## ABCE1 (ATP-binding cassette sub-family E member 1) in Homo sapiens (entries 1 to 284 of 1137)

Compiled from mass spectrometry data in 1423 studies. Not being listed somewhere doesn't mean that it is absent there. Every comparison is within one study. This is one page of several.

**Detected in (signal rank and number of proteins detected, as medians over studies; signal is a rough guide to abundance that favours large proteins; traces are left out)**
• MDA-MB-231-LM2 cells — rank 130 of 5600 (1 study)
• 293T cells (Homo sapiens with Severe acute respiratory syndrome coronavirus 2) — rank 180 of 7600 (1 study)
• OCI-Ly1 cells — rank 190 of 7900 (1 study)
• U1 cells (Homo sapiens with Human immunodeficiency virus 1) — rank 180 of 6400 (1 study)
• GSC456 glioblastoma stem cells — rank 210 of 7000 (1 study)
• cultured breast cell line — rank 220 of 6900 (1 study)
• giant cell tumor of bone cells — rank 230 of 7000 (1 study)
• SNU-C5 cells (Homo sapiens with Escherichia coli) — rank 270 of 9100 (1 study)
• JeKo-1 cells — rank 210 of 5500 (1 study)
• SNU-C5 cells — rank 260 of 8000 (1 study)
• HLE-B3 cells — rank 200 of 4600 (1 study)
• low-grade serous ovarian cancer cells — rank 180 of 3400 (1 study)
• BJ-5ta cells — rank 260 of 6400 (1 study)
• UM-UC-3 cells — rank 210 of 4100 (2 studies, 170 to 260)
• Flp-In T-REx 293 cells — rank 320 of 8300 (1 study)
• NALM-6 cells — rank 330 of 8100 (1 study)
• stem cell-derived cerebral organoids — rank 280 of 5600 (1 study)
• 1321N1 cells — rank 390 of 11000 (1 study)
• A673 cells — rank 290 of 5900 (2 studies, 280 to 310)
• KM12L4a cells — rank 290 of 5600 (1 study)
• SCC13 cells — rank 260 of 4400 (1 study)
• osteosarcoma cells — rank 340 of 7100 (1 study)
• HaCaT cells (Homo sapiens with Human alphaherpesvirus 1) — rank 310 of 5800 (1 study)
• SUM159PT cells — rank 310 of 5600 (5 studies, 240 to 590)
• EOL-1 cells — rank 310 of 5900 (1 study)
• OKF6/TERT1 cells — rank 270 of 4100 (1 study)
• HCCLM3 cells — rank 320 of 5800 (1 study)
• MOLT-4 cells — rank 320 of 5600 (2 studies, 320 to 330)
• BLM cells — rank 380 of 7700 (1 study)
• Kasumi-1 cells — rank 300 of 4500 (3 studies, 290 to 340)
• SW480 and SW620 cells — rank 270 of 3700 (1 study)
• mammary xenograft tumor (Homo sapiens with Mus musculus) — rank 400 of 8100 (1 study)
• RC-K8 cells — rank 400 of 7800 (1 study)
• NCI-H1568 cells — rank 390 of 7200 (1 study)
• SEM cells — rank 410 of 8100 (1 study)
• U937 cells — rank 340 of 5400 (6 studies, 180 to 1000)
• SET-2 cells — rank 360 of 5900 (1 study)
• SK-MEL-147 cells — rank 420 of 8000 (1 study)
• urothelial cells — rank 410 of 7500 (1 study)
• CHME3 cells — rank 290 of 3800 (1 study)
• OCI-AML5 cells — rank 370 of 5900 (1 study)
• bone marrow mesenchymal stem cells — rank 310 of 4000 (3 studies, 210 to 900)
• SK-N-SH cells (Homo sapiens with Severe acute respiratory syndrome coronavirus 2) — rank 330 of 4600 (1 study)
• 293T cells — rank 360 of 5400 (2 studies, 180 to 530)
• SW1990 cells — rank 410 of 7000 (1 study)
• MCF7 and T47D cells — rank 420 of 7400 (1 study)
• OCI-AML2 cells — rank 360 of 5200 (2 studies, 310 to 400)
• DU145 cells — rank 390 of 6200 (2 studies, 280 to 510)
• mesangial cells — rank 420 of 6800 (1 study)
• THP-1 macrophages (Homo sapiens with Vaccinia virus) — rank 430 of 7200 (1 study)
• urothelial cells (Homo sapiens with BK polyomavirus) — rank 440 of 7500 (1 study)
• ME-1 cells — rank 390 of 5800 (1 study)
• Mono-Mac-6 cells — rank 400 of 6000 (1 study)
• JJN-3 cells — rank 480 of 8400 (1 study)
• PLB-985 cells — rank 400 of 5900 (1 study)
• HL-60 cells — rank 360 of 4600 (6 studies, 210 to 720)
• SK-N-BE(2) cells — rank 430 of 6600 (2 studies, 420 to 430)
• Ewing sarcoma xenograft tumors (Homo sapiens with Mus musculus) — rank 390 of 5600 (1 study)
• MM6 cells — rank 410 of 5900 (1 study)
• C1R cells — rank 250 of 2200 (1 study)
• PC-3 and PC-3M cells — rank 270 of 2600 (1 study)
• PL-21 cells — rank 400 of 5700 (1 study)
• cultured cancer cells — rank 490 of 8300 (1 study)
• A1847 cells — rank 350 of 4400 (1 study)
• HFFF-TERT fibroblasts (Homo sapiens with Vaccinia virus) — rank 440 of 6900 (2 studies, 380 to 510)
• hESC-derived organoids — rank 450 of 7200 (1 study)
• CD34+ hematopoietic stem/progenitor cells — rank 450 of 7000 (1 study)
• CHLA-266 cells — rank 280 of 2700 (1 study)
• SKM-1 cells — rank 420 of 6000 (1 study)
• RS4;11 cells — rank 420 of 5800 (1 study)
• N/TERT keratinocytes — rank 370 of 4700 (1 study)
• LPS141 cells — rank 450 of 6600 (1 study)
• RKO cells — rank 400 of 5200 (9 studies, middle half 370 to 450)
• DLD-1 cells — rank 340 of 3800 (9 studies, middle half 300 to 460)
• HEL92.1.7 cells — rank 420 of 5800 (1 study)
• OECM-1 cells — rank 460 of 6700 (1 study)
• H1792 cells — rank 300 of 2900 (1 study)
• HFFF-TERT fibroblasts (Homo sapiens with human cytomegalovirus) — rank 420 of 5800 (1 study)
• embryoid bodies — rank 480 of 7200 (1 study)
• SK-MEL-2 cells — rank 460 of 6600 (1 study)
• HFFF-TERT fibroblasts — rank 470 of 6900 (2 studies, 400 to 540)
• B-ALL cells — rank 240 of 1800 (1 study)
• PSN1 cells — rank 530 of 8900 (1 study)
• neuroblastoma cells — rank 290 of 2700 (2 studies, 290 to 300)
• 1BR3-hTERT cells — rank 490 of 7400 (1 study)
• tumor pericytes — rank 430 of 5600 (1 study)
• HCT116 cells — rank 410 of 5100 (34 studies, middle half 300 to 570)
• fibroblasts (Homo sapiens with Murine respirovirus) — rank 490 of 7300 (1 study)
• HBEC3-KT cells — rank 390 of 4600 (1 study)
• Jurkat cells — rank 430 of 5600 (19 studies, middle half 360 to 600)
• fibroblasts (Homo sapiens with human cytomegalovirus) — rank 470 of 6600 (1 study)
• A549-hACE2 cells (Homo sapiens with Severe acute respiratory syndrome coronavirus 2) — rank 480 of 6700 (1 study)
• A549 cells (Homo sapiens with Simian adenovirus Y25 with Severe acute respiratory syndrome coronavirus 2) — rank 460 of 6400 (1 study)
• SK-N-BE(2) cells (Homo sapiens with Human alphaherpesvirus 3) — rank 440 of 5600 (1 study)
• H9 embryonic stem cells — rank 400 of 4600 (1 study)
• kidney tubular epithelial cells — rank 560 of 9200 (1 study)
• luminal progenitor cells — rank 450 of 5800 (1 study)
• PEER cells — rank 340 of 3400 (1 study)
• HFFF2 cells (Homo sapiens with Human betaherpesvirus 5) — rank 480 of 6800 (1 study)
• OCI-AML3 cells — rank 390 of 4300 (3 studies, 330 to 810)
• lymphoma cell lines — rank 560 of 9100 (1 study)
• ovarian clear cell carcinoma cells — rank 470 of 6100 (1 study)
• SD-1 cells — rank 450 of 5700 (1 study)
• UT-7 cells — rank 460 of 5900 (1 study)
• Panc 10.05 cells — rank 440 of 5500 (1 study)
• A549-hACE2 cells — rank 490 of 6700 (1 study)
• placenta barrier model — rank 510 of 7000 (1 study)
• DKFZ-BT40 cells — rank 460 of 5600 (1 study)
• Ramos cells — rank 410 of 4500 (5 studies, 240 to 500)
• epithelial cells — rank 330 of 2900 (1 study)
• HT-1080 cells — rank 440 of 5000 (5 studies, 370 to 640)
• lymphoblastoid cells — rank 370 of 3600 (2 studies, 260 to 480)
• ML-2 cells — rank 470 of 5800 (1 study)
• HFFF2 cells — rank 510 of 6700 (1 study)
• pericytes — rank 500 of 6500 (1 study)
• lung microvascular endothelial cells — rank 420 of 4600 (1 study)
• renal proximal tubular epithelial cells (Homo sapiens with BK polyomavirus) — rank 540 of 7500 (1 study)
• renal proximal tubular epithelial cells — rank 550 of 7500 (1 study)
• hTERT RPE-1 cells — rank 540 of 7100 (3 studies, 350 to 850)
• colon cancer cells — rank 510 of 6100 (1 study)
• MFM223 and MDA-MB-231 cells — rank 550 of 6900 (1 study)
• SW480 cells — rank 540 of 6500 (9 studies, middle half 520 to 660)
• LNCaP AI cells — rank 550 of 6700 (1 study)
• LUHMES cells — rank 460 of 4700 (2 studies, 280 to 640)
• lentoid bodies — rank 630 of 8700 (1 study)
• patient-derived tumoroids — rank 550 of 6600 (1 study)
• SW620 cells — rank 480 of 5000 (6 studies, 300 to 700)
• LM3 cells — rank 500 of 5300 (1 study)
• Huh-7 Lunet cells — rank 350 of 2700 (1 study)
• WPMY-1 cells — rank 380 of 3100 (1 study)
• Caco-2 cells (Homo sapiens with Severe acute respiratory syndrome coronavirus 2) — rank 490 of 5100 (4 studies, 350 to 920)
• MRC-5 cells (Homo sapiens with Simian adenovirus Y25 with Severe acute respiratory syndrome coronavirus 2) — rank 530 of 5900 (1 study)
• A-498 cells — rank 510 of 5300 (2 studies, 420 to 590)
• SIG-M5 cells — rank 530 of 5800 (1 study)
• KM12SM cells — rank 570 of 6700 (1 study)
• Mast97 cells — rank 650 of 8700 (1 study)
• A549 cells (Homo sapiens with Influenza B virus) — rank 510 of 5300 (1 study)
• glioblastoma cells — rank 560 of 6400 (5 studies, 390 to 1500)
• HAP1 cells — rank 590 of 7000 (12 studies, middle half 480 to 720)
• OE19 cells — rank 400 of 3200 (1 study)
• gastric cancer cell lines — rank 610 of 7500 (1 study)
• TIG-3 cells — rank 580 of 6700 (1 study)
• Ewing sarcoma cells — rank 600 of 7300 (1 study)
• K562 cells — rank 550 of 5900 (24 studies, middle half 280 to 620)
• BT40 cells — rank 490 of 4600 (1 study)
• MKN cells — rank 340 of 2200 (1 study)
• trophectoderm-like cells — rank 660 of 8600 (1 study)
• LNCaP-abl cells — rank 310 of 1900 (1 study)
• SW1710 cells — rank 360 of 2500 (1 study)
• SCaBER cells — rank 530 of 5400 (1 study)
• KBM-7 cells — rank 630 of 7500 (1 study)
• bone marrow stromal stem cells — rank 440 of 3700 (1 study)
• A375 cells — rank 550 of 5800 (15 studies, middle half 530 to 770)
• 92-1 cells — rank 400 of 2900 (1 study)
• A431 cells — rank 570 of 6200 (4 studies, 430 to 1300)
• HEK293 cells — rank 540 of 5400 (53 studies, middle half 470 to 790)
• TEX cells — rank 600 of 6800 (1 study)
• PC-3 cells — rank 560 of 5800 (10 studies, middle half 330 to 910)
• SKOV3-IP1 cells — rank 590 of 6300 (1 study)
• cultured adipocytes — rank 570 of 6000 (1 study)
• induced pluripotent stem cells — rank 620 of 7000 (20 studies, middle half 480 to 750)
• OVCAR-8 cells — rank 580 of 6000 (3 studies, 340 to 830)
• Flp-In 293 cells — rank 650 of 7700 (1 study)
• A549-ACE2 cells (Homo sapiens with Severe acute respiratory syndrome coronavirus 2) — rank 560 of 5700 (3 studies, 440 to 970)
• A431/CCKBR cells — rank 440 of 3500 (1 study)
• iPSC-derived astrocytes (Homo sapiens with JC polyomavirus) — rank 650 of 7600 (1 study)
• HMy2.C1R cells — rank 660 of 7700 (1 study)
• cervical squamous cell carcinoma cells — rank 600 of 6300 (1 study)
• H226 cells — rank 420 of 3100 (1 study)
• OCI cells — rank 400 of 2900 (1 study)
• KG-1 cells — rank 590 of 6000 (1 study)
• MDA-MB-468 cells — rank 570 of 5600 (5 studies, 280 to 640)
• AML cells — rank 580 of 5800 (4 studies, 210 to 1700)
• embryonic stem cells — rank 640 of 7100 (6 studies, 440 to 1000)
• Ishikawa cells — rank 560 of 5400 (2 studies, 470 to 650)
• Huh7 cells (Homo sapiens with Severe acute respiratory syndrome coronavirus 2) — rank 590 of 5900 (2 studies, 580 to 600)
• THP-1 cells (Homo sapiens with Semliki Forest virus) — rank 540 of 4900 (1 study)
• CCRF-CEM cells — rank 470 of 3600 (1 study)
• AC16 cells (Homo sapiens with Severe acute respiratory syndrome coronavirus 2) — rank 510 of 4400 (1 study)
• BT-549 cells — rank 600 of 5900 (4 studies, 440 to 1300)
• NCI-H1650 cells — rank 450 of 3300 (1 study)
• NCI-H929 cells — rank 720 of 8500 (1 study)
• pericytes (Homo sapiens with Human immunodeficiency virus 1 with Severe acute respiratory syndrome coronavirus 2) — rank 630 of 6500 (1 study)
• SW1463 cells — rank 730 of 8600 (1 study)
• MRC-5 cells — rank 540 of 4700 (2 studies, 500 to 580)
• HEK293 Flp-In cells — rank 730 of 8400 (1 study)
• dermal microvascular endothelial cells — rank 650 of 6700 (2 studies, 460 to 840)
• SeAx cells — rank 470 of 3500 (1 study)
• GP2d cells — rank 630 of 6200 (1 study)
• HEK293T cells — rank 560 of 4900 (49 studies, middle half 430 to 750)
• infected red blood cells (Plasmodium falciparum with Homo sapiens) — rank 350 of 1900 (1 study)
• HT-29 cells — rank 680 of 7100 (6 studies, 400 to 1100)
• pericytes (Homo sapiens with Severe acute respiratory syndrome coronavirus 2) — rank 650 of 6500 (1 study)
• Hs 578T cells — rank 610 of 5600 (2 studies, 500 to 710)
• MOLT-16 cells — rank 470 of 3400 (1 study)
• A549 cells (Homo sapiens with Human adenovirus C serotype 5) — rank 610 of 5600 (1 study)
• HFFF-TERT fibroblasts (Homo sapiens with Human betaherpesvirus 5) — rank 680 of 7000 (2 studies, 630 to 720)
• HUVEC-CS cells — rank 630 of 5900 (1 study)
• OV81.2 cells — rank 690 of 7200 (1 study)
• dermal lymphatic endothelial cells — rank 560 of 4600 (1 study)
• T2 cells — rank 560 of 4700 (1 study)
• KG-1a cells — rank 630 of 6000 (1 study)
• HepAD38 cells — rank 540 of 4400 (1 study)
• U2OS cells — rank 580 of 5000 (19 studies, middle half 440 to 700)
• RD cells (Homo sapiens with Enterovirus A71) — rank 420 of 2600 (1 study)
• T-REx-293 cells — rank 700 of 7100 (2 studies, 390 to 1000)
• NCI-H1975 cells — rank 620 of 5500 (2 studies, 500 to 730)
• HK-2 cells (Homo sapiens with Severe acute respiratory syndrome coronavirus 2) — rank 550 of 4300 (1 study)
• MV4-11 cells — rank 660 of 6300 (6 studies, 270 to 900)
• MDA-MB-231 cells — rank 550 of 4300 (38 studies, middle half 390 to 680)
• iPS cells — rank 480 of 3400 (5 studies, 420 to 780)
• SGBS preadipocytes — rank 430 of 2600 (1 study)
• acute myeloid leukemia cells — rank 550 of 4300 (1 study)
• KCNR cells — rank 780 of 8700 (1 study)
• HEL cells — rank 620 of 5500 (1 study)
• low-grade serous ovarian carcinoma cell lines — rank 620 of 5500 (1 study)
• RPE1 cells — rank 470 of 3000 (5 studies, 260 to 910)
• ERα-CALUX cells — rank 580 of 4700 (1 study)
• LS1034 cells — rank 750 of 7900 (1 study)
• MAST109 cells — rank 800 of 8700 (1 study)
• A549 cells (Homo sapiens with Influenza A virus) — rank 720 of 7100 (4 studies, 560 to 1700)
• endothelial cells — rank 560 of 4300 (1 study)
• cancer cell lines — rank 720 of 6900 (2 studies, 420 to 1000)
• hCMEC/D3 cells — rank 640 of 5500 (2 studies, 400 to 870)
• MEL202 R625G-DEG cells — rank 760 of 7900 (1 study)
• Calu-3 cells (Homo sapiens with Severe acute respiratory syndrome coronavirus 2) — rank 740 of 7400 (4 studies, 500 to 1100)
• A549-ACE2 cells — rank 650 of 5700 (3 studies, 420 to 970)
• SiHa cells (Homo sapiens with Human papillomavirus type 16) — rank 540 of 3900 (1 study)
• LS180 cells — rank 900 of 11000 (1 study)
• prostate cancer organoids — rank 730 of 7100 (1 study)
• VCaP cells — rank 690 of 6300 (2 studies, 660 to 720)
• ECRF24 cells — rank 500 of 3300 (1 study)
• imBMEP-A cells — rank 520 of 3500 (1 study)
• SU-DIPGXIII cells — rank 450 of 2600 (1 study)
• MKN45 cells — rank 430 of 2400 (1 study)
• 143B cells — rank 590 of 4500 (1 study)
• BT-474 cells — rank 670 of 5800 (4 studies, 380 to 1100)
• MIA PaCa-2 cells — rank 630 of 5200 (12 studies, middle half 600 to 890)
• neural progenitor cells — rank 750 of 7300 (3 studies, 510 to 1100)
• osteoblasts — rank 740 of 7100 (1 study)
• liver sinusoidal endothelial cells — rank 730 of 6800 (1 study)
• RERF-LC-KJ cells — rank 510 of 3300 (1 study)
• glioblastoma stem cells — rank 520 of 3400 (1 study)
• IMR-90 cells — rank 770 of 7500 (1 study)
• Huh1 cells — rank 680 of 5900 (2 studies, 570 to 800)
• A549 cells — rank 700 of 6200 (31 studies, middle half 510 to 940)
• NB4 cells — rank 620 of 4900 (2 studies, 480 to 770)
• VM-Cub-1 cells — rank 440 of 2400 (1 study)
• iPSC-derived cardioids — rank 610 of 4600 (1 study)
• HFE145 cells — rank 440 of 2400 (1 study)
• SNU-423 cells — rank 730 of 6600 (1 study)
• enteroids — rank 720 of 6300 (1 study)
• Panc-1 cells — rank 670 of 5600 (8 studies, middle half 620 to 750)
• TT cells — rank 810 of 8100 (1 study)
• brain microvascular endothelial cells — rank 630 of 4900 (5 studies, 520 to 1000)
• naive T cells — rank 660 of 5400 (1 study)
• HPB-ALL cells — rank 520 of 3200 (1 study)
• MCF10A cells — rank 530 of 3400 (11 studies, middle half 460 to 960)
• LM2 cells — rank 780 of 7400 (1 study)
• CD4+CCR6+ T cells — rank 640 of 5000 (1 study)
• Huh7 cells (Homo sapiens with MERS coronavirus) — rank 760 of 6900 (1 study)
• Caki-2 cells — rank 520 of 3300 (1 study)
• Patu-T cells — rank 480 of 2800 (1 study)
• umbilical vein endothelial cells — rank 590 of 4100 (6 studies, 450 to 1100)
• EA.hy926 cells — rank 830 of 7900 (2 studies, 460 to 1200)
• NCI-H2030 cells — rank 700 of 5600 (2 studies, 680 to 710)
• DKFZ-BT66 cells — rank 700 of 5700 (1 study)
• meibomian gland carcinoma cells — rank 570 of 3800 (1 study)
• bladder cancer cell lines — rank 650 of 4900 (1 study)
• LOUCY cells — rank 560 of 3600 (1 study)
• NCH82 cells — rank 480 of 2600 (1 study)
• Huh7 cells — rank 780 of 6900 (13 studies, middle half 680 to 1000)
• P12-ICHIKAWA cells — rank 540 of 3300 (1 study)
• SW48 cells — rank 550 of 3400 (1 study)
• THP-1 cells — rank 630 of 4400 (20 studies, middle half 470 to 840)
• midbrain organoids — rank 740 of 6300 (1 study)
• MelJuSo cells — rank 670 of 5000 (2 studies, 600 to 740)
• fibroblasts — rank 720 of 5700 (6 studies, 340 to 1300)
• aortic endothelial cells — rank 740 of 6100 (2 studies, 410 to 1100)
• A549 cells (Homo sapiens with Severe acute respiratory syndrome coronavirus 2) — rank 600 of 4100 (4 studies, 410 to 1000)
• THP-1 macrophages — rank 660 of 4800 (8 studies, middle half 470 to 840)
• SK-BR-3 cells — rank 710 of 5600 (3 studies, 240 to 2400)
• glioma stem cells — rank 800 of 7000 (3 studies, 520 to 1400)
• T-ALL cells — rank 660 of 4800 (2 studies, 570 to 750)